Bos taurus VAC14, Protein VAC14 homolog

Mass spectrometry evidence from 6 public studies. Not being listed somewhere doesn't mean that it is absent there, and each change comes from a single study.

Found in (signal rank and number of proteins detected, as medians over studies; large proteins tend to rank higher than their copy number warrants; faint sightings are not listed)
arcuate nucleus — no. 1400 of 4300 (1 study)
kidney — no. 1600 of 5200 (1 study)
granulosa cells — no. 2600 of 4100 (1 study)
anterior pituitary — no. 2500 of 3800 (1 study)

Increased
heat inactivation after EV depletion vs heat inactivation before EV depletion — small extracellular vesicles isolated by ultracentrifugation from foetal bovine serum — 1.7x (n=3)
conventional differentiation medium vs undifferentiated myoblasts in myoblast medium — primary bovine myoblast lines derived from skeletal muscle and expanded in culture — 1.9x (n=2)